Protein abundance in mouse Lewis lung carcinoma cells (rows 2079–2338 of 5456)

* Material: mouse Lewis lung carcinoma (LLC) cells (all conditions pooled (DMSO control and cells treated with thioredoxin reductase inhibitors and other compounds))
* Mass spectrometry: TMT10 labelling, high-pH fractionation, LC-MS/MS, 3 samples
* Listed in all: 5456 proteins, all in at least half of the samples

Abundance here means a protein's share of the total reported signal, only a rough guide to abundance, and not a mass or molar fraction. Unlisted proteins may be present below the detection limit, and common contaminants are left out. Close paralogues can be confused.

Gak (Cyclin-G-associated kinase): 0.013%; Nek9 (Serine/threonine-protein kinase Nek9): 0.013%; Dync1li2 (Cytoplasmic dynein 1 light intermediate chain 2): 0.013%; Exosc9 (Exosome complex component RRP45): 0.013%; Ermp1 (Endoplasmic reticulum metallopeptidase 1): 0.013%; Smndc1 (Survival of motor neuron-related-splicing factor 30): 0.013%; Nsa2 (Ribosome biogenesis protein NSA2 homolog): 0.013%; Htatsf1 (17S U2 SnRNP complex component HTATSF1): 0.013%; Mtx1 (Metaxin): 0.013%; Kdm3b (Lysine-specific demethylase 3B): 0.013%; Mtpap (Poly(A) RNA polymerase, mitochondrial): 0.013%; Rab23 (Ras-related protein Rab-23): 0.013%; Rsu1 (Ras suppressor protein 1): 0.013%; Poglut1 (Protein O-glucosyltransferase 1): 0.013%; Kif4 (Chromosome-associated kinesin KIF4): 0.013%; Dnajc11 (DnaJ homolog subfamily C member 11): 0.013%; Cpsf7 (Cleavage and polyadenylation specificity factor subunit 7): 0.013%; Dido1 (Death-inducer obliterator 1): 0.013%; Gtf2e2 (General transcription factor IIE subunit 2): 0.013%; Smarcd2 (SWI/SNF-related matrix-associated actin-dependent regulator of chromatin subfamily D member 2): 0.013%; Armc10 (Armadillo repeat-containing protein 10): 0.013%; Dbt (Lipoamide acyltransferase component of branched-chain alpha-keto acid dehydrogenase complex, mitochondrial): 0.013%.
Specc1 (Cytospin-B): 0.013%; Cog7 (Conserved oligomeric Golgi complex subunit 7): 0.013%; Cpox (Oxygen-dependent coproporphyrinogen-III oxidase, mitochondrial): 0.013%; Ewsr1 (RNA-binding protein EWS): 0.013%; Hars2 (Histidine--tRNA ligase, mitochondrial): 0.013%; Gne (Bifunctional UDP-N-acetylglucosamine 2-epimerase/N-acetylmannosamine kinase): 0.013%; Abcf3 (ATP-binding cassette sub-family F member 3): 0.013%; Ndufb10 (NADH dehydrogenase [ubiquinone] 1 beta subcomplex subunit 10): 0.013%; Vwa8 (von Willebrand factor A domain-containing protein 8): 0.013%; Wbp2 (WW domain-binding protein 2): 0.013%; Isg20l2 (Interferon-stimulated 20 kDa exonuclease-like 2): 0.013%; Med1 (Mediator of RNA polymerase II transcription subunit 1): 0.013%; Ppm1f (Protein phosphatase 1F): 0.013%; Ints3 (Integrator complex subunit 3): 0.013%; Bles03 (UPF0696 protein C11orf68 homolog): 0.012%; Arhgdib (Rho GDP-dissociation inhibitor 2): 0.012%; Abi1 (Abl interactor 1): 0.012%; Micall2 (MICAL-like protein 2): 0.012%; Znf598 (E3 ubiquitin-protein ligase ZNF598): 0.012%; Cog4 (Conserved oligomeric Golgi complex subunit 4): 0.012%; Micu1 (Calcium uptake protein 1, mitochondrial): 0.012%; Gcat (2-amino-3-ketobutyrate coenzyme A ligase, mitochondrial): 0.012%.
Lactb2 (Endoribonuclease LACTB2): 0.012%; Stam (Signal transducing adapter molecule 1): 0.012%; Yars2 (Tyrosine--tRNA ligase, mitochondrial): 0.012%; Rrp7a (Ribosomal RNA-processing protein 7 homolog A): 0.012%; Abcd3 (ATP-binding cassette sub-family D member 3): 0.012%; Ehd2 (EH domain-containing protein 2): 0.012%; Apool (MICOS complex subunit Mic27): 0.012%; Cttnbp2nl (CTTNBP2 N-terminal-like protein): 0.012%; Atg7 (Ubiquitin-like modifier-activating enzyme ATG7): 0.012%; Ctsz (Cathepsin Z): 0.012%; Rbm3 (RNA-binding protein 3): 0.012%; Chlsn (Cholesin): 0.012%; Chchd6 (MICOS complex subunit Mic25): 0.012%; Nae1 (NEDD8-activating enzyme E1 regulatory subunit): 0.012%; Snx27 (Sorting nexin-27): 0.012%; Fndc3b (Fibronectin type III domain-containing protein 3B): 0.012%; Pdia5 (Protein disulfide-isomerase A5): 0.012%; Plcg1 (1-phosphatidylinositol 4,5-bisphosphate phosphodiesterase gamma-1): 0.012%; Reep5 (Receptor expression-enhancing protein 5): 0.012%; Gmpr2 (GMP reductase 2): 0.012%; Mtch2 (Mitochondrial carrier homolog 2): 0.012%; Pola2 (DNA polymerase alpha subunit B): 0.012%.
Wasf2 (Actin-binding protein WASF2): 0.012%; Timm9 (Mitochondrial import inner membrane translocase subunit Tim9): 0.012%; Arl6 (ADP-ribosylation factor-like protein 6): 0.012%; Kpna1 (Importin subunit alpha-5): 0.012%; Tpm2 (Tropomyosin 2, beta): 0.012%; Ndufaf2 (NADH dehydrogenase [ubiquinone] 1 alpha subcomplex assembly factor 2): 0.012%; Trrap (Transformation/transcription domain-associated protein): 0.012%; Exosc6 (Exosome complex component MTR3): 0.012%; Fam98a (Protein FAM98A): 0.012%; Iah1 (Isoamyl acetate-hydrolyzing esterase 1 homolog): 0.012%; Calcoco1 (Calcium-binding and coiled-coil domain-containing protein 1): 0.012%; Apmap (Adipocyte plasma membrane-associated protein): 0.012%; Washc1 (WASH complex subunit 1): 0.012%; Acp1 (Low molecular weight phosphotyrosine protein phosphatase): 0.012%; Cip2a (Protein CIP2A): 0.012%; Atp5f1e (ATP synthase F(1) complex subunit epsilon, mitochondrial): 0.012%; Nup37 (Nucleoporin Nup37): 0.012%; Aspscr1 (Tether containing UBX domain for GLUT4): 0.012%; Pdcd6 (Programmed cell death protein 6): 0.012%; Mrps30 (Large ribosomal subunit protein mL65): 0.012%; Get4 (Golgi to ER traffic protein 4 homolog): 0.012%; Dpf2 (Zinc finger protein ubi-d4): 0.012%.
Nedd4l (E3 ubiquitin-protein ligase NEDD4-like): 0.012%; Pi4k2a (Phosphatidylinositol 4-kinase type 2-alpha): 0.012%; Grb10 (Growth factor receptor-bound protein 10): 0.012%; Pigt (GPI-anchor transamidase component PIGT): 0.012%; Snrpc (U1 small nuclear ribonucleoprotein C): 0.012%; Dctn3 (Dynactin subunit 3): 0.012%; Dnajb11 (DnaJ homolog subfamily B member 11): 0.012%; Gtf2b (Transcription initiation factor IIB): 0.012%; Rpl7l1 (Large ribosomal subunit protein uL30-like 1): 0.012%; Bcap29 (B-cell receptor-associated protein 29): 0.012%; Cth (Cystathionine gamma-lyase): 0.012%; Ppie (Peptidyl-prolyl cis-trans isomerase E): 0.012%; Skic2 (Superkiller complex protein 2): 0.012%; Zng1 (Zinc-regulated GTPase metalloprotein activator 1): 0.012%; Sap30bp (SAP30-binding protein): 0.012%; Cisd2 (CDGSH iron-sulfur domain-containing protein 2): 0.012%; Wasl (Actin nucleation-promoting factor WASL): 0.012%; Camk2g (Calcium/calmodulin-dependent protein kinase type II subunit gamma): 0.012%; Aaas (Aladin): 0.012%; Fah (Fumarylacetoacetase): 0.012%; Naa16 (N-alpha-acetyltransferase 16, NatA auxiliary subunit): 0.012%; Wdr46 (WD repeat-containing protein 46): 0.012%.
Gmfb (Glia maturation factor beta): 0.012%; Srpk1 (SRSF protein kinase 1): 0.012%; Pdk1 ([Pyruvate dehydrogenase (acetyl-transferring)] kinase isozyme 1, mitochondrial): 0.012%; Czib (CXXC motif containing zinc binding protein): 0.012%; Eif3k (Eukaryotic translation initiation factor 3 subunit K): 0.012%; Trim32 (E3 ubiquitin-protein ligase TRIM32): 0.012%; Rnf2 (E3 ubiquitin-protein ligase RING2): 0.012%; Eri1 (3'-5' exoribonuclease 1): 0.012%; Slc25a10 (Mitochondrial dicarboxylate carrier): 0.012%; Gtf2e1 (General transcription factor IIE subunit 1): 0.012%; Mrpl49 (Large ribosomal subunit protein mL49): 0.012%; Imp3 (U3 small nucleolar ribonucleoprotein protein IMP3): 0.012%; Dcun1d1 (DCN1-like protein 1): 0.012%; Eif1 (Eukaryotic translation initiation factor 1): 0.012%; Ndufs2 (NADH dehydrogenase [ubiquinone] iron-sulfur protein 2, mitochondrial): 0.012%; Tma16 (Translation machinery-associated protein 16): 0.012%; Sccpdh (Saccharopine dehydrogenase-like oxidoreductase): 0.012%; Git1 (ARF GTPase-activating protein GIT1): 0.012%; Mrc2 (C-type mannose receptor 2): 0.012%; Sra1 (Steroid receptor RNA activator 1): 0.012%; Cstf2t (Cleavage stimulation factor subunit 2 tau variant): 0.012%; Cdk5 (Cyclin-dependent kinase 5): 0.012%.
Ostf1 (Osteoclast-stimulating factor 1): 0.012%; Rheb (GTP-binding protein Rheb): 0.012%; Uchl1 (Ubiquitin carboxyl-terminal hydrolase isozyme L1): 0.012%; Pin4 (Peptidyl-prolyl cis-trans isomerase NIMA-interacting 4): 0.012%; Snrnp35 (U11/U12 small nuclear ribonucleoprotein 35 kDa protein): 0.012%; Nxn (Nucleoredoxin): 0.012%; Naa35 (N-alpha-acetyltransferase 35, NatC auxiliary subunit): 0.012%; Gtf2f1 (General transcription factor IIF subunit 1): 0.012%; Cdk9 (Cyclin-dependent kinase 9): 0.012%; Ercc3 (General transcription and DNA repair factor IIH helicase/translocase subunit XPB): 0.012%; Hint1 (Adenosine 5'-monophosphoramidase HINT1): 0.012%; Txndc12 (Thioredoxin domain-containing protein 12): 0.012%; Stn1 (CST complex subunit STN1): 0.012%; Gnpda1 (Glucosamine-6-phosphate deaminase 1): 0.012%; Dcaf1 (DDB1- and CUL4-associated factor 1): 0.012%; Ech1 (Delta(3,5)-Delta(2,4)-dienoyl-CoA isomerase, mitochondrial): 0.012%; Znf280c (Zinc finger protein 280C): 0.012%; Psmb4 (Proteasome subunit beta type-4): 0.012%; Nsun5 (28S rRNA (cytosine-C(5))-methyltransferase): 0.012%; Irf3 (Interferon regulatory factor 3): 0.012%; Lancl1 (Glutathione S-transferase LANCL1): 0.012%; Nhp2 (H/ACA ribonucleoprotein complex subunit 2): 0.012%.
Naglu (Alpha-N-acetylglucosaminidase): 0.012%; Urod (Uroporphyrinogen decarboxylase): 0.012%; Deptor (DEP domain-containing mTOR-interacting protein): 0.012%; Riox2 (Ribosomal oxygenase 2): 0.012%; Mix23 (Protein MIX23): 0.012%; Srek1 (Splicing regulatory glutamine/lysine-rich protein 1): 0.012%; Ank3 (Ankyrin-3): 0.012%; Scaf4 (SR-related and CTD-associated factor 4): 0.012%; Timm50 (Mitochondrial import inner membrane translocase subunit TIM50): 0.012%; Tomm22 (Mitochondrial import receptor subunit TOM22 homolog): 0.012%; Prkra (Interferon-inducible double-stranded RNA-dependent protein kinase activator A): 0.012%; Pdcd10 (Programmed cell death protein 10): 0.012%; Agfg1 (Arf-GAP domain and FG repeat-containing protein 1): 0.012%; Mrpl9 (Large ribosomal subunit protein bL9m): 0.011%; Mycbp2 (E3 ubiquitin-protein ligase MYCBP2): 0.011%; Mrpl53 (Large ribosomal subunit protein mL53): 0.011%; Dcaf7 (DDB1- and CUL4-associated factor 7): 0.011%; Dhx8 (ATP-dependent RNA helicase DHX8): 0.011%; Dtd2 (D-aminoacyl-tRNA deacylase 2): 0.011%; Npc2 (NPC intracellular cholesterol transporter 2): 0.011%; Guk1 (Guanylate kinase): 0.011%; Dbi (Acyl-CoA-binding protein): 0.011%.
Nif3l1 (NIF3-like protein 1): 0.011%; Irf2bp1 (Interferon regulatory factor 2-binding protein 1): 0.011%; Nhlrc2 (NHL repeat-containing protein 2): 0.011%; Tmlhe (Trimethyllysine dioxygenase, mitochondrial): 0.011%; Rpa3 (Replication protein A 14 kDa subunit): 0.011%; Rcn1 (Reticulocalbin-1): 0.011%; Dbnl (Drebrin-like protein): 0.011%; Stx5 (Syntaxin-5): 0.011%; Pcm1 (Pericentriolar material 1 protein): 0.011%; Nexn (Nexilin): 0.011%; Reps1 (RalBP1-associated Eps domain-containing protein 1): 0.011%; Fam114a2 (Protein FAM114A2): 0.011%; Ublcp1 (Ubiquitin-like domain-containing CTD phosphatase 1): 0.011%; Fam136a (Protein FAM136A): 0.011%; Tead1 (Transcriptional enhancer factor TEF-1): 0.011%; Ufsp2 (Ufm1-specific protease 2): 0.011%; Vps26a (Vacuolar protein sorting-associated protein 26A): 0.011%; Snx4 (Sorting nexin-4): 0.011%; Ifi211/Ifi205a (Interferon-activable protein 211): 0.011%; Ckb (Creatine kinase B-type): 0.011%; Pdcd5 (Programmed cell death protein 5): 0.011%; Babam1 (BRISC and BRCA1-A complex member 1): 0.011%.
Ddi2 (Protein DDI1 homolog 2): 0.011%; Hnrnph2 (Heterogeneous nuclear ribonucleoprotein H2): 0.011%; Pkn2 (Serine/threonine-protein kinase N2): 0.011%; Spcs2 (Signal peptidase complex subunit 2): 0.011%; Psmg1 (Proteasome assembly chaperone 1): 0.011%; Ly75 (Lymphocyte antigen 75): 0.011%; Bcat1 (Branched-chain-amino-acid aminotransferase, cytosolic): 0.011%; Acsl1 (Long-chain-fatty-acid--CoA ligase 1): 0.011%; Gpd1l (Glycerol-3-phosphate dehydrogenase 1-like protein): 0.011%; Erlin1 (Erlin-1): 0.011%; Ppp2r5a (Serine/threonine-protein phosphatase 2A 56 kDa regulatory subunit alpha isoform): 0.011%; Txnrd3 (Thioredoxin reductase 3): 0.011%; Inppl1 (Phosphatidylinositol 3,4,5-trisphosphate 5-phosphatase 2): 0.011%; Vars2 (Valine--tRNA ligase, mitochondrial): 0.011%; Dock1 (Dedicator of cytokinesis protein 1): 0.011%; Ercc6l (DNA excision repair protein ERCC-6-like): 0.011%; Ikbkb (Inhibitor of nuclear factor kappa-B kinase subunit beta): 0.011%; Cdc23 (Cell division cycle protein 23 homolog): 0.011%; Emg1 (Ribosomal RNA small subunit methyltransferase NEP1): 0.011%; Rrp8 (Ribosomal RNA-processing protein 8): 0.011%; Ptgr2 (Prostaglandin reductase 2): 0.011%; Bnip1 (Vesicle transport protein SEC20): 0.011%.
Phax (Phosphorylated adapter RNA export protein): 0.011%; Arhgap5 (Rho GTPase-activating protein 5): 0.011%; Atad2 (ATPase family AAA domain-containing protein 2): 0.011%; Luc7l (Putative RNA-binding protein Luc7-like 1): 0.011%; Fkbp1a (Peptidyl-prolyl cis-trans isomerase FKBP1A): 0.011%; Brox (BRO1 domain-containing protein BROX): 0.011%; Tnpo2 (Transportin-2): 0.011%; Nfkb2 (Nuclear factor NF-kappa-B p100 subunit): 0.011%; Cmpk1 (UMP-CMP kinase): 0.011%; Cstf1 (Cleavage stimulation factor subunit 1): 0.011%; Polr2c (DNA-directed RNA polymerase II subunit RPB3): 0.011%; Faf1 (FAS-associated factor 1): 0.011%; Maip1 (m-AAA protease-interacting protein 1, mitochondrial): 0.011%; Ndufs3 (NADH dehydrogenase [ubiquinone] iron-sulfur protein 3, mitochondrial): 0.011%; Mrps34 (Small ribosomal subunit protein mS34): 0.011%; Nfs1 (Cysteine desulfurase): 0.011%; Prmt3 (Protein arginine N-methyltransferase 3): 0.011%; Stk38 (Serine/threonine-protein kinase 38): 0.011%; Dvl2 (Segment polarity protein dishevelled homolog DVL-2): 0.011%; Ppip5k2 (Inositol hexakisphosphate and diphosphoinositol-pentakisphosphate kinase 2): 0.011%; Wls (Protein wntless homolog): 0.011%; Csnk1a1 (Casein kinase I isoform alpha): 0.011%.
Mrpl58 (Large ribosomal subunit protein mL62): 0.011%; Mcts1 (Malignant T-cell-amplified sequence 1): 0.011%; Bcat2 (Branched-chain-amino-acid aminotransferase, mitochondrial): 0.011%; Hexim1 (Protein HEXIM1): 0.011%; Tbc1d5 (TBC1 domain family member 5): 0.011%; Sh3bgrl2 (SH3 domain-binding glutamic acid-rich-like protein 2): 0.011%; Nadk2 (NAD kinase 2, mitochondrial): 0.011%; Spcs3 (Signal peptidase complex subunit 3): 0.011%; Pde12 (2',5'-phosphodiesterase 12): 0.011%; Lclat1 (Lysocardiolipin acyltransferase 1): 0.011%; Mdc1 (Mediator of DNA damage checkpoint protein 1): 0.011%; Elmo2 (Engulfment and cell motility protein 2): 0.011%; Rbm8a (RNA-binding protein 8A): 0.011%; Thoc3 (THO complex subunit 3): 0.011%; Xpo4 (Exportin-4): 0.011%; Sec24a (Protein transport protein Sec24A): 0.011%; Ubxn1 (UBX domain-containing protein 1): 0.011%; Ngdn (Neuroguidin): 0.011%.